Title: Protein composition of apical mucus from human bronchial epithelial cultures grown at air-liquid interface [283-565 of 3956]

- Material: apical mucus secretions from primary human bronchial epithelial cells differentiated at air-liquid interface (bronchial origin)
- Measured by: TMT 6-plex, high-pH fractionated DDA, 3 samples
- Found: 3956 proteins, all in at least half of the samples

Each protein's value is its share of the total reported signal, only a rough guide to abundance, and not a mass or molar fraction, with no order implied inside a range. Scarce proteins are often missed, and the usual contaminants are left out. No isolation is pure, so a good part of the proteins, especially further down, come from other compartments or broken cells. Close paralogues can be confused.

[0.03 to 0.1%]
- AARS1
- AHCY
- AKR1A1
- ALDH1B1
- ALDH2
- ANXA11
- ARHGDIA
- ARPC1B
- ARPC2
- ATP5F1B
- CALM1
- CANX
- CAPN1
- CAPN2
- CAPS
- CBR1
- CCT8
- CD109
- CD55
- CD9
- CEACAM5
- CEL
- CLIC4
- CNP
- CTSH
- CTSS
- CTTN
- DDR1
- DLD
- DSG2
- EFEMP1
- EHD2
- EHD3
- EIF4A2
- EPPK1
- FER1L6
- G6PD
- GALNT7
- GANAB
- GLO1
- GM2A
- GNA11
- GNA13
- GNAQ
- GNAS
- GPC1
- GPRC5C
- GSS
- HMGB1
- HNRNPC
- HNRNPM
- HNRNPU
- IGFBP2
- LGALS1
- MYL6
- MYO1C
- MYO6
- NAMPT
- NIBAN2
- NPM1
- NUCB2
- PABPC1
- PAM
- PFKP
- PGM1
- PLAU
- PRSS22
- PRSS23
- PRSS8
- PSMA3
- PSMA4
- PSME1
- PYGB
- RAB13
- RAB1A
- RAB35
- RAB8B
- RPL3
- RPS4X
- SDF4
- SERPINB2
- SERPING1
- SLC25A3
- ST6GAL1
- STEAP4
- STIP1
- STK26
- STOML3
- STXBP2
- TARS1
- TSPAN1
- VILL
- ZG16B

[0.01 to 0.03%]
- ACO2
- ADAM9
- ADH5
- AGR2
- AK1
- AKR1B10
- ALDH3B1
- ANXA8
- ANXA8L1
- AP2B1
- APLP2
- ARF3
- ARPC4
- ATP6V1A
- B3GNT7
- C1R
- CAPNS1
- CAST
- CCT2
- CCT4
- CCT5
- CCT7
- CD63
- CDC42
- CDH1
- CDH6
- CEACAM1
- CHL1
- CHMP2A
- CLIC6
- CLN5
- CMPK1
- COL12A1
- COPA
- COPB2
- CPD
- CPNE3
- CRABP2
- CS
- CTNNB1
- CTSA
- CYFIP1
- DAG1
- DDOST
- DHX9
- DMBT1
- DNAJC3
- DPP4
- EIF3A
- EPHX1
- EPRS1
- ERO1A
- ETFA
- FABP5
- FAT2
- FH
- FLNC
- FRK
- FSCN1
- FSTL1
- FUCA2
- FUT3
- FUT6
- GALNT2
- GARS1
- GLB1
- GLUD1
- GMDS
- GNA14
- GNB4
- GNS
- GOT1
- GSR
- GSTA1
- H1-0
- HADHB
- HDGF
- HNRNPA1
- HNRNPA2B1
- HNRNPCL1
- HNRNPD
- HYOU1
- IDH2
- IMMT
- ITGB1
- IVL
- KIF5B
- KLK10
- KLK11
- KPNB1
- KTN1
- LAMA5
- LAMB1
- LAMC1
- LAMC2
- LAP3
- LASP1
- LGALS7
- LIPA
- LMNB2
- LOXL2
- LSR
- MANBA
- MAP2K1
- MAT2A
- MET
- MIF
- MSLN
- NANS
- NCKAP1
- NHERF2
- NRP2
- PCBP1
- PDCD10
- PEBP1
- PHB2
- PODXL
- POSTN
- PPA1
- PPP2R1A
- PRDX3
- PRDX6
- PREP
- PRKACA
- PRKCSH
- PRKDC
- PSMA1
- PSMA6
- PSMA7
- PSMD3
- PSME2
- RAB11B
- RAB14
- RAB3D
- RAB5C
- RAB6A
- RAB7A
- RALA
- RAN
- RARS1
- RHOC
- RNPEP
- RPL35A
- RPL4
- RPL6
- RPL7
- RPN1
- RPS15A
- RPS2
- RPS3
- RPS3A
- RPS6
- RPS8
- S100A4
- SCGB1A1
- SDCBP
- SERPINB7
- SET
- SIAE
- SLC25A24
- SLC44A2
- SLPI
- SND1
- SORD
- SPTBN2
- SQOR
- SSB
- SWAP70
- SYNCRIP
- TACSTD2
- TAOK1
- TCN1
- TCP1
- TINAGL1
- TNFAIP2
- TNFSF13B
- TPT1
- TSG101
- TUFM
- TXNDC17
- TXNRD1
- UGGT1
- VCAN
- VPS4B
- VSTM2L
- WARS1
- XRCC5
- XRCC6
- YARS1
- YES1